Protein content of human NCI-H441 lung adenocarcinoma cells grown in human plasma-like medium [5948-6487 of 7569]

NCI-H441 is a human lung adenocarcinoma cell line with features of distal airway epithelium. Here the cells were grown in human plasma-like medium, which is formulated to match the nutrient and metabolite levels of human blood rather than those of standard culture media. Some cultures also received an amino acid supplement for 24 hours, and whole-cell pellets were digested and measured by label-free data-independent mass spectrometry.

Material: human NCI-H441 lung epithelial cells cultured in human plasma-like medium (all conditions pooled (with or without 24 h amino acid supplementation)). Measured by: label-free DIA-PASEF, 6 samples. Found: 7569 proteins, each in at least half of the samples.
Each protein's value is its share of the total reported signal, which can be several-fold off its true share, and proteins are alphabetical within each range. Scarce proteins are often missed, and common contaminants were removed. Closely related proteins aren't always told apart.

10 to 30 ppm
AMMECR1L AMMECR1-like protein
ARG2 Arginase-2, mitochondrial
ARHGAP29 Rho GTPase-activating protein 29
ARHGEF26 Rho guanine nucleotide exchange factor 26
ARMCX5 Armadillo repeat-containing X-linked protein 5
ARVCF Splicing regulator ARVCF
ATP13A3 Polyamine-transporting ATPase 13A3
ATXN1 Ataxin-1
ATXN1L Ataxin-1-like
AXIN1 Axin-1
BMI1 Polycomb complex protein BMI-1
BSCL2 Seipin
CA12 Carbonic anhydrase 12
CABIN1 Calcineurin-binding protein cabin-1
CAPN5 Calpain-5
CAPN8 Calpain-8
CCDC186 Coiled-coil domain-containing protein 186
CCDC91 Coiled-coil domain-containing protein 91
CCNB2 G2/mitotic-specific cyclin-B2
CCNL1 Cyclin-L1
CD68 Macrosialin
CELSR1 Cadherin EGF LAG seven-pass G-type receptor 1
CEP78 Centrosomal protein of 78 kDa
CFH Complement factor H
CLCN2 Chloride channel protein 2
CLK1 Dual specificity protein kinase CLK1
CNOT6 CCR4-NOT transcription complex subunit 6
CNPY4 Protein canopy homolog 4
COQ8B Atypical kinase COQ8B, mitochondrial
CPVL Probable serine carboxypeptidase CPVL
CRELD1 Protein disulfide isomerase CRELD1
CTDSPL CTD small phosphatase-like protein
CTSL Procathepsin L
DAXX Death domain-associated protein 6
DCAF12 DDB1- and CUL4-associated factor 12
DCP1B mRNA-decapping enzyme 1B
DENND6A Protein DENND6A
DERPC Decreased expression in renal and prostate cancer protein
DLG5 Disks large homolog 5
DROSHA Ribonuclease 3
DUS1L tRNA-dihydrouridine(16/17) synthase [NAD(P)(+)]-like
DYNC2I2 Cytoplasmic dynein 2 intermediate chain 2
ECHDC3 Enoyl-CoA hydratase domain-containing protein 3, mitochondrial
ENSA Alpha-endosulfine
EPHB2 Ephrin type-B receptor 2
ESAM Endothelial cell-selective adhesion molecule
EXTL2 Exostosin-like 2
FAM133B Protein FAM133B
FBRS Probable fibrosin-1
FBXO44 F-box only protein 44
FEM1B Protein fem-1 homolog B
FLVCR1 Choline/ethanolamine transporter FLVCR1
GALNT11 Polypeptide N-acetylgalactosaminyltransferase 11
GATAD1 GATA zinc finger domain-containing protein 1
GBP2 Guanylate-binding protein 2
GHDC GH3 domain-containing protein
GLCCI1 Glucocorticoid-induced transcript 1 protein
GLCE D-glucuronyl C5-epimerase
GLDC Glycine dehydrogenase (decarboxylating), mitochondrial
GPRIN1 G protein-regulated inducer of neurite outgrowth 1
HAUS4 HAUS augmin-like complex subunit 4
HDAC7 Histone deacetylase 7
HERC1 Probable E3 ubiquitin-protein ligase HERC1
HGD Homogentisate 1,2-dioxygenase
HGSNAT Heparan-alpha-glucosaminide N-acetyltransferase
IFIH1 Interferon-induced helicase C domain-containing protein 1
ING5 Inhibitor of growth protein 5
INTS12 Integrator complex subunit 12
IPO13 Importin-13
ITPK1 Inositol-tetrakisphosphate 1-kinase
KATNIP Katanin-interacting protein
KCTD10 BTB/POZ domain-containing adapter for CUL3-mediated RhoA degradation protein 3
KDM6A Lysine-specific demethylase 6A
KIAA1191 Putative monooxygenase p33MONOX
KIF18B Kinesin-like protein KIF18B
KIF3B Kinesin-like protein KIF3B
KIFAP3 Kinesin-associated protein 3
KIFC3 Kinesin-like protein KIFC3
KRIT1 Krev interaction trapped protein 1
LAMTOR5 Ragulator complex protein LAMTOR5
LCOR Ligand-dependent corepressor
LIN28B Protein lin-28 homolog B
LRRC14 Leucine-rich repeat-containing protein 14
LYSMD3 LysM and putative peptidoglycan-binding domain-containing protein 3
LZTR1 Leucine-zipper-like transcriptional regulator 1
MAGI3 Membrane-associated guanylate kinase, WW and PDZ domain-containing protein 3
MAP2K7 Dual specificity mitogen-activated protein kinase kinase 7
MAP7D3 MAP7 domain-containing protein 3
MARVELD2 MARVEL domain-containing protein 2
METTL5 rRNA N(6)-adenosine-methyltransferase METTL5
MFSD6 Major facilitator superfamily domain-containing protein 6
MGRN1 E3 ubiquitin-protein ligase MGRN1
MICAL1 [F-actin]-monooxygenase MICAL1
MINK1 Misshapen-like kinase 1
MMP1 Interstitial collagenase
MON1B Vacuolar fusion protein MON1 homolog B
MPHOSPH6 M-phase phosphoprotein 6
MT-ND1 NADH-ubiquinone oxidoreductase chain 1
MTFR1L Mitochondrial fission regulator 1-like
MTIF3 Translation initiation factor IF-3, mitochondrial
MTUS1 Microtubule-associated tumor suppressor 1
MUL1 Mitochondrial ubiquitin ligase activator of NFKB 1
NARF Nuclear prelamin A recognition factor
NCS1 Neuronal calcium sensor 1
NDUFAF5 Arginine-hydroxylase NDUFAF5, mitochondrial
NFIX Nuclear factor 1 X-type
NSRP1 Nuclear speckle splicing regulatory protein 1
NT5C3B 7-methylguanosine phosphate-specific 5'-nucleotidase
NUP42 Nucleoporin NUP42
PAPOLG Poly(A) polymerase gamma
PCMTD1 Protein-L-isoaspartate O-methyltransferase domain-containing protein 1
PECR Peroxisomal trans-2-enoyl-CoA reductase
PIAS2 E3 SUMO-protein ligase PIAS2
PLAT Tissue-type plasminogen activator
PLBD1 Phospholipase B-like 1
PLD2 Phospholipase D2
PLSCR3 Phospholipid scramblase 3
PMF1 Polyamine-modulated factor 1
POLE2 DNA polymerase epsilon subunit 2
POLR3H DNA-directed RNA polymerase III subunit RPC8
PPP1R12C Protein phosphatase 1 regulatory subunit 12C
PPP1R3D Protein phosphatase 1 regulatory subunit 3D
PPP3CB Serine/threonine-protein phosphatase 2B catalytic subunit beta isoform
PRKCZ Protein kinase C zeta type
PRMT9 Protein arginine N-methyltransferase 9
PRR14 Proline-rich protein 14
PRSS23 Serine protease 23
PSD3 PH and SEC7 domain-containing protein 3
PXK PX domain-containing protein kinase-like protein
QPCT Glutaminyl-peptide cyclotransferase
R3HCC1 R3H and coiled-coil domain-containing protein 1
RAB11FIP5 Rab11 family-interacting protein 5
RAD1 Cell cycle checkpoint protein RAD1
RAD18 E3 ubiquitin-protein ligase RAD18
RAD51D DNA repair protein RAD51 homolog 4
RAD9A Cell cycle checkpoint control protein RAD9A
RALGAPA1 Ral GTPase-activating protein subunit alpha-1
RAPGEF2 Rap guanine nucleotide exchange factor 2
RBM4B RNA-binding protein 4B
RNF167 E3 ubiquitin-protein ligase RNF167
RPH3AL Rab effector Noc2
RWDD2B RWD domain-containing protein 2B
SAV1 Protein salvador homolog 1
SCAF11 Protein SCAF11
SCD Stearoyl-CoA desaturase
SEPHS2 Selenide, water dikinase 2
SEPTIN8 Septin-8
SERPINF1 Pigment epithelium-derived factor
SGMS2 Phosphatidylcholine:ceramide cholinephosphotransferase 2
SH3D19 SH3 domain-containing protein 19
SIRT7 NAD-dependent protein deacetylase sirtuin-7
SLC25A44 Solute carrier family 25 member 44
SLC38A7 Sodium-coupled neutral amino acid transporter 7
SLC52A2 Solute carrier family 52, riboflavin transporter, member 2
SLU7 Pre-mRNA-splicing factor SLU7
SMIM12 Small integral membrane protein 12
SMPDL3A Cyclic GMP-AMP phosphodiesterase SMPDL3A
SNX11 Sorting nexin-11
SPATS2 Spermatogenesis-associated serine-rich protein 2
SPC24 Kinetochore protein Spc24
STX16 Syntaxin-16
SYNGR1 Synaptogyrin-1
TBC1D8B TBC1 domain family member 8B
TBL1X F-box-like/WD repeat-containing protein TBL1X
TMED8 Protein TMED8
TMEM238 Transmembrane protein 238
TOB1 Protein Tob1
TRAF7 E3 ubiquitin-protein ligase TRAF7
TRAPPC5 Trafficking protein particle complex subunit 5
TXNL4A Thioredoxin-like protein 4A
UBP1 Upstream-binding protein 1
USP32 Ubiquitin carboxyl-terminal hydrolase 32
USP4 Ubiquitin carboxyl-terminal hydrolase 4
VPS13D Intermembrane lipid transfer protein VPS13D
WASF1 Actin-binding protein WASF1
WDFY3 WD repeat and FYVE domain-containing protein 3
WDR20 WD repeat-containing protein 20
WDSUB1 WD repeat, SAM and U-box domain-containing protein 1
XXYLT1 Xyloside xylosyltransferase 1
ZC3H3 Zinc finger CCCH domain-containing protein 3
ZC3H8 Zinc finger CCCH domain-containing protein 8
ZCCHC4 rRNA N(6)-adenosine-methyltransferase ZCCHC4
ZNF146 Zinc finger protein OZF
ZNF460 Zinc finger protein 460
ZNF593 Zinc finger protein 593

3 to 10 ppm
ABCC5 ATP-binding cassette sub-family C member 5
ABHD13 Protein ABHD13
ABLIM1 Actin-binding LIM protein 1
ABRAXAS1 BRCA1-A complex subunit Abraxas 1
ACTMAP Actin maturation protease
ADAP1 Arf-GAP with dual PH domain-containing protein 1
ADAT3 Probable inactive tRNA-specific adenosine deaminase-like protein 3
ADGRF5 Adhesion G protein-coupled receptor F5
AGGF1 Angiogenic factor with G patch and FHA domains 1
AGO3 Protein argonaute-3
AHDC1 Transcription factor Gibbin
ALKBH1 Nucleic acid dioxygenase ALKBH1
AMD1 S-adenosylmethionine decarboxylase proenzyme
AMIGO2 Amphoterin-induced protein 2
AMZ2 Archaemetzincin-2
ANAPC16 Anaphase-promoting complex subunit 16
ANKRD16 Ankyrin repeat domain-containing protein 16
ANKRD39 Ankyrin repeat domain-containing protein 39
AP4M1 AP-4 complex subunit mu-1
ARHGAP23 Rho GTPase-activating protein 23
ARHGAP32 Rho GTPase-activating protein 32
ARHGEF17 Rho guanine nucleotide exchange factor 17
ARSD Arylsulfatase D
ASB6 Ankyrin repeat and SOCS box protein 6
ATF7 Cyclic AMP-dependent transcription factor ATF-7
ATG101 Autophagy-related protein 101
ATP8A1 Phospholipid-transporting ATPase IA
B3GLCT Beta-1,3-glucosyltransferase
B3GNT2 N-acetyllactosaminide beta-1,3-N-acetylglucosaminyltransferase 2
B4GALT3 Beta-1,4-galactosyltransferase 3
BACH1 Transcription regulator protein BACH1
BBX HMG box transcription factor BBX
BCL2L12 Bcl-2-like protein 12
BLTP3B Bridge-like lipid transfer protein family member 3B
BLZF1 Golgin-45
BMP2K BMP-2-inducible protein kinase
BRMS1 Breast cancer metastasis-suppressor 1
BUB1 Mitotic checkpoint serine/threonine-protein kinase BUB1
C19orf12 Protein C19orf12
C2CD6 Cation channel sperm-associated targeting subunit tau
C3orf38 Uncharacterized protein C3orf38
CAMSAP1 Calmodulin-regulated spectrin-associated protein 1
CBLL1 E3 ubiquitin-protein ligase Hakai
CCDC85B Coiled-coil domain-containing protein 85B
CCDC88C Protein Daple
CCM2 Cerebral cavernous malformations 2 protein
CDC26 Anaphase-promoting complex subunit CDC26
CDC37L1 Hsp90 co-chaperone Cdc37-like 1
CDC45 Cell division control protein 45 homolog
CDC6 Cell division control protein 6 homolog
CDCA2 Cell division cycle-associated protein 2
CDH18 Cadherin-18
CDK17 Cyclin-dependent kinase 17
CENPI Centromere protein I
CETN3 Centrin-3
CHDH Choline dehydrogenase, mitochondrial
CHST14 Carbohydrate sulfotransferase 14
CIR1 Corepressor interacting with RBPJ 1
CIZ1 Cip1-interacting zinc finger protein
CLGN Calmegin
CLIP2 CAP-Gly domain-containing linker protein 2
CLSPN Claspin
CNOT4 CCR4-NOT transcription complex subunit 4
CNTNAP1 Contactin-associated protein 1
CORO2A Coronin-2A
COX11 Cytochrome c oxidase assembly protein COX11, mitochondrial
CROCC Rootletin
CUEDC2 CUE domain-containing protein 2
CYB5R4 Cytochrome b5 reductase 4
CYP2S1 Cytochrome P450 2S1
CYRIA CYFIP-related Rac1 interactor A
DAPK1 Death-associated protein kinase 1
DCAF8 DDB1- and CUL4-associated factor 8
DCP2 m7GpppN-mRNA hydrolase
DCUN1D3 DCN1-like protein 3
DENND2D DENN domain-containing protein 2D
DIAPH3 Protein diaphanous homolog 3
DIS3L DIS3-like exonuclease 1
DNAJB2 DnaJ homolog subfamily B member 2
DNAJC25 DnaJ homolog subfamily C member 25
DOCK10 Dedicator of cytokinesis protein 10
DPH6 Diphthine--ammonia ligase
DPP8 Dipeptidyl peptidase 8
DUSP11 RNA/RNP complex-1-interacting phosphatase
E2F4 Transcription factor E2F4
EEF1AKMT1 EEF1A lysine methyltransferase 1
EEPD1 Endonuclease/exonuclease/phosphatase family domain-containing protein 1
EFNB2 Ephrin-B2
EIF1AD Probable RNA-binding protein EIF1AD
EIF2AK3 Eukaryotic translation initiation factor 2-alpha kinase 3
ELAC1 Zinc phosphodiesterase ELAC protein 1
ELP5 Elongator complex protein 5
EMB Embigin
ENTPD3 Ectonucleoside triphosphate diphosphohydrolase 3
EPB41L4B Band 4.1-like protein 4B
EPC2 Enhancer of polycomb homolog 2
EPN3 Epsin-3
ERCC1 DNA excision repair protein ERCC-1
EXTL3 Exostosin-like 3
FAAH Fatty-acid amide hydrolase 1
FAM169A Soluble lamin-associated protein of 75 kDa
FBXL17 F-box/LRR-repeat protein 17
FER Tyrosine-protein kinase Fer
FGD6 FYVE, RhoGEF and PH domain-containing protein 6
FGGY FGGY carbohydrate kinase domain-containing protein
FHIP1B FHF complex subunit HOOK-interacting protein 1B
FIZ1 Flt3-interacting zinc finger protein 1
FLCN Folliculin
FOXO3 Forkhead box protein O3
FOXRED2 FAD-dependent oxidoreductase domain-containing protein 2
FSAF1 40S small subunit processome assembly factor 1
FUT4 Alpha-(1,3)-fucosyltransferase 4
FZD6 Frizzled-6
GABARAPL2 Gamma-aminobutyric acid receptor-associated protein-like 2
GDPD1 Lysophospholipase D GDPD1
GGNBP2 Gametogenetin-binding protein 2
GMNN Geminin
GORAB RAB6-interacting golgin
GPAM Glycerol-3-phosphate acyltransferase 1, mitochondrial
GPCPD1 Glycerophosphocholine phosphodiesterase GPCPD1
GPR108 Protein GPR108
GPSM1 G-protein-signaling modulator 1
GRHL1 Grainyhead-like protein 1 homolog
GSDMA Gasdermin-A
GSTM3 Glutathione S-transferase Mu 3
GSTT1 Glutathione S-transferase theta-1
GTF2H1 General transcription factor IIH subunit 1
HDDC3 Guanosine-3',5'-bis(diphosphate) 3'-pyrophosphohydrolase MESH1
HECTD4 Probable E3 ubiquitin-protein ligase HECTD4
HOMER1 Homer protein homolog 1
HOPX Homeodomain-only protein
HOXB9 Homeobox protein Hox-B9
HPS5 BLOC-2 complex member HPS5
HRH1 Histamine H1 receptor
HS6ST2 Heparan-sulfate 6-O-sulfotransferase 2
HSPA1L Heat shock 70 kDa protein 1-like
HSPBAP1 HSPB1-associated protein 1
IFIT1 Antiviral innate immune response effector IFIT1
IFITM3 Interferon-induced transmembrane protein 3
IFT22 Intraflagellar transport protein 22 homolog
IFT56 Intraflagellar transport protein 56
IFT81 Intraflagellar transport protein 81 homolog
IGSF3 Immunoglobulin superfamily member 3
IGSF8 Immunoglobulin superfamily member 8
INAVA Innate immunity activator protein
INO80C INO80 complex subunit C
INSR Insulin receptor
JADE1 Protein Jade-1
JMJD1C Probable JmjC domain-containing histone demethylation protein 2C
JMY Junction-mediating and -regulatory protein
KANSL2 KAT8 regulatory NSL complex subunit 2
KAT5 Histone acetyltransferase KAT5
KCNN4 Intermediate conductance calcium-activated potassium channel protein 4
KCTD18 BTB/POZ domain-containing protein KCTD18
KIF18A Kinesin-like protein KIF18A
KIF20B Kinesin-like protein KIF20B
KLF16 Krueppel-like factor 16
KLHDC2 Kelch domain-containing protein 2
KLHL22 Kelch-like protein 22
KLHL5 Kelch-like protein 5
KLHL7 Kelch-like protein 7
L3MBTL2 Lethal(3)malignant brain tumor-like protein 2
LAGE3 EKC/KEOPS complex subunit LAGE3
LENG9 Leukocyte receptor cluster member 9
LIAS Lipoyl synthase, mitochondrial
LIFR Leukemia inhibitory factor receptor
LIG4 DNA ligase 4
LIN54 Protein lin-54 homolog
LONP2 Lon protease homolog 2, peroxisomal
LRCH4 Leucine-rich repeat and calponin homology domain-containing protein 4
LRRC42 Leucine-rich repeat-containing protein 42
LRRC58 Leucine-rich repeat-containing protein 58
MACO1 Macoilin
MADD MAP kinase-activating death domain protein
MARF1 Meiosis regulator and mRNA stability factor 1
MBD4 Methyl-CpG-binding domain protein 4
MCRS1 Microspherule protein 1
MGA MAX gene-associated protein
MGAT4B Alpha-1,3-mannosyl-glycoprotein 4-beta-N-acetylglucosaminyltransferase B
MIS18BP1 Mis18-binding protein 1
MND1 Meiotic nuclear division protein 1 homolog
MROH6 Maestro heat-like repeat-containing protein family member 6
MTFMT Methionyl-tRNA formyltransferase, mitochondrial
MTFR1 Mitochondrial fission regulator 1
MYO10 Unconventional myosin-X
NAV1 Neuron navigator 1
NCOA3 Nuclear receptor coactivator 3
NCOA7 Nuclear receptor coactivator 7
NDEL1 Nuclear distribution protein nudE-like 1
NDOR1 NADPH-dependent diflavin oxidoreductase 1
NDRG2 Protein NDRG2
NDUFAF6 NADH dehydrogenase (ubiquinone) complex I, assembly factor 6
NFIL3 Nuclear factor interleukin-3-regulated protein
NFKBIL1 NF-kappa-B inhibitor-like protein 1
NHEJ1 Non-homologous end-joining factor 1
NME6 Nucleoside diphosphate kinase 6
NOMO1 BOS complex subunit NOMO1
NOS1AP Carboxyl-terminal PDZ ligand of neuronal nitric oxide synthase protein
NR2F2 COUP transcription factor 2
NRBP2 Nuclear receptor-binding protein 2
NSMCE2 E3 SUMO-protein ligase NSE2
NTSR1 Neurotensin receptor type 1
OGG1 N-glycosylase/DNA lyase
OPTN Optineurin
PABIR1 PPP2R1A-PPP2R2A-interacting phosphatase regulator 1
PANK3 Pantothenate kinase 3
PATZ1 POZ-, AT hook-, and zinc finger-containing protein 1
PBRM1 Protein polybromo-1
PCYOX1L Prenylcysteine oxidase 1-like
PDE8A High affinity cAMP-specific and IBMX-insensitive 3',5'-cyclic phosphodiesterase 8A
PDSS2 All trans-polyprenyl-diphosphate synthase PDSS2
PDZD8 PDZ domain-containing protein 8
PHF12 PHD finger protein 12
PHF2 Lysine-specific demethylase PHF2
PHLDB1 Pleckstrin homology-like domain family B member 1
PHYH Phytanoyl-CoA dioxygenase, peroxisomal
PHYKPL 5-phosphohydroxy-L-lysine phospho-lyase
PIBF1 Progesterone-induced-blocking factor 1
PIGA Phosphatidylinositol N-acetylglucosaminyltransferase subunit A
PIGB GPI alpha-1,2-mannosyltransferase 3
PIGX GPI alpha-1,4-mannosyltransferase I, stabilizing subunit
PKMYT1 Membrane-associated tyrosine- and threonine-specific cdc2-inhibitory kinase
PLCD3 1-phosphatidylinositol 4,5-bisphosphate phosphodiesterase delta-3
PLEKHA2 Pleckstrin homology domain-containing family A member 2
PLEKHG3 Pleckstrin homology domain-containing family G member 3
PLIN4 Perilipin-4
PLPP6 Polyisoprenoid diphosphate/phosphate phosphohydrolase PLPP6
PNPLA4 Patatin-like phospholipase domain-containing protein 4
POGLUT2 Protein O-glucosyltransferase 2
POLE4 DNA polymerase epsilon subunit 4
POM121 Nuclear envelope pore membrane protein POM 121
PPP1R37 Protein phosphatase 1 regulatory subunit 37
PRCC Proline-rich protein PRCC
PRDM2 PR domain zinc finger protein 2
PRKAR2B cAMP-dependent protein kinase type II-beta regulatory subunit
PROM2 Prominin-2
PTEN Phosphatidylinositol 3,4,5-trisphosphate 3-phosphatase and dual-specificity protein phosphatase PTEN
RAB28 Ras-related protein Rab-28
RAB29 Ras-related protein Rab-7L1
RAB3B Ras-related protein Rab-3B
RAB3IP Rab-3A-interacting protein
RAB8B Ras-related protein Rab-8B
RAD17 Cell cycle checkpoint protein RAD17
RAD54L2 Helicase ARIP4
RAPGEF6 Rap guanine nucleotide exchange factor 6
RASSF7 Ras association domain-containing protein 7
RBCK1 RanBP-type and C3HC4-type zinc finger-containing protein 1
RBL2 Retinoblastoma-like protein 2
RBM23 Probable RNA-binding protein 23
RBM45 RNA-binding protein 45
RCCD1 RCC1 domain-containing protein 1
RGL2 Ral guanine nucleotide dissociation stimulator-like 2
RGP1 RAB6A-GEF complex partner protein 2
RHBDF2 Inactive rhomboid protein 2
RIC1 Guanine nucleotide exchange factor subunit RIC1
RNASEL 2-5A-dependent ribonuclease
RND3 Rho-related GTP-binding protein RhoE
RNF220 E3 ubiquitin-protein ligase RNF220
RNF34 E3 ubiquitin-protein ligase RNF34
RNLS Renalase
RSAD1 Radical S-adenosyl methionine domain-containing protein 1, mitochondrial
RSRC1 Serine/Arginine-related protein 53
RUFY3 Protein RUFY3
RXRA Retinoic acid receptor RXR-alpha
SAMD1 Sterile alpha motif domain-containing protein 1
SAMD4A Protein Smaug homolog 1
SAMD4B Protein Smaug homolog 2
SCML2 Sex comb on midleg-like protein 2
SDE2 Splicing regulator SDE2
SEC14L1 SEC14-like protein 1
SEMA3B Semaphorin-3B
SERPINA3 Alpha-1-antichymotrypsin
SETDB1 Histone-lysine N-methyltransferase SETDB1
SH3BP5L SH3 domain-binding protein 5-like
SHKBP1 SH3KBP1-binding protein 1
SHROOM3 Protein Shroom3
SLC16A7 Monocarboxylate transporter 2
SLC19A1 Reduced folate transporter
SLC1A1 Excitatory amino acid transporter 3
SLC25A25 Mitochondrial adenyl nucleotide antiporter SLC25A25
SLC25A29 Mitochondrial basic amino acids transporter
SLC25A35 Solute carrier family 25 member 35
SLC39A1 Zinc transporter ZIP1
SLC6A6 Sodium- and chloride-dependent taurine transporter
SLC9A1 Sodium/hydrogen exchanger 1
SLFN13 Schlafen family member 13
SMCR8 Guanine nucleotide exchange protein SMCR8
SMG6 Telomerase-binding protein EST1A
SMG7 Nonsense-mediated mRNA decay factor SMG7
SNAP47 Synaptosomal-associated protein 47
SNRNP27 U4/U6.U5 small nuclear ribonucleoprotein 27 kDa protein
SNX21 Sorting nexin-21
SNX25 Sorting nexin-25
SORBS1 Sorbin and SH3 domain-containing protein 1
SOWAHC Ankyrin repeat domain-containing protein SOWAHC
SP110 Sp110 nuclear body protein
SPAG1 Sperm-associated antigen 1
SQLE Squalene monooxygenase
ST3GAL5 Lactosylceramide alpha-2,3-sialyltransferase
STARD13 StAR-related lipid transfer protein 13
STN1 CST complex subunit STN1
SUPT20H Transcription factor SPT20 homolog
SUV39H1 Histone-lysine N-methyltransferase SUV39H1
TADA3 Transcriptional adapter 3
TAF1 Transcription initiation factor TFIID subunit 1
TAF8 Transcription initiation factor TFIID subunit 8
TARBP1 tRNA (guanosine(18)-2'-O)-methyltransferase TARBP1
TBC1D16 TBC1 domain family member 16
TCEAL4 Transcription elongation factor A protein-like 4
TCF7L2 Transcription factor 7-like 2
TFAP4 Transcription factor AP-4
TFDP1 Transcription factor Dp-1
TGFB1 Transforming growth factor beta-1 proprotein
THAP11 THAP domain-containing protein 11
TLCD3A TLC domain-containing protein 3A
TMEM128 Transmembrane protein 128
TMEM248 Transmembrane protein 248
TMEM62 Transmembrane protein 62
TNFRSF21 Tumor necrosis factor receptor superfamily member 21
TNRC6B Trinucleotide repeat-containing gene 6B protein
TOMM7 Mitochondrial import receptor subunit TOM7 homolog
TRIM32 E3 ubiquitin-protein ligase TRIM32
TRIM41 E3 ubiquitin-protein ligase TRIM41
TRNAU1AP tRNA selenocysteine 1-associated protein 1
TRPM7 Transient receptor potential cation channel subfamily M member 7
TSC1 Hamartin
TSPYL1 Testis-specific Y-encoded-like protein 1
TSPYL2 Testis-specific Y-encoded-like protein 2
TSR3 18S rRNA aminocarboxypropyltransferase
TTF1 Transcription termination factor 1
TTF2 Transcription termination factor 2
TUBGCP6 Gamma-tubulin complex component 6
UAP1L1 UDP-N-acetylhexosamine pyrophosphorylase-like protein 1
UBL7 Ubiquitin-like protein 7
UBN2 Ubinuclein-2
UBR3 E3 ubiquitin-protein ligase UBR3
UGGT2 UDP-glucose:glycoprotein glucosyltransferase 2
ULK3 Serine/threonine-protein kinase ULK3
UNC13D Protein unc-13 homolog D
USF1 Upstream stimulatory factor 1
VPS37A Vacuolar protein sorting-associated protein 37A
WDCP WD repeat and coiled-coil-containing protein
WDR83 WD repeat domain-containing protein 83
ZBTB33 Transcriptional regulator Kaiso
ZDHHC18 Palmitoyltransferase ZDHHC18
ZMAT5 Zinc finger matrin-type protein 5
ZNF217 Zinc finger protein 217
ZNF292 Zinc finger protein 292
ZNF511 Zinc finger protein 511
ZNF579 Zinc finger protein 579
ZNF609 Zinc finger protein 609
ZNF740 Zinc finger protein 740
ZNF746 Zinc finger protein 746
ZSWIM8 Zinc finger SWIM domain-containing protein 8
ZZEF1 Zinc finger ZZ-type and EF-hand domain-containing protein 1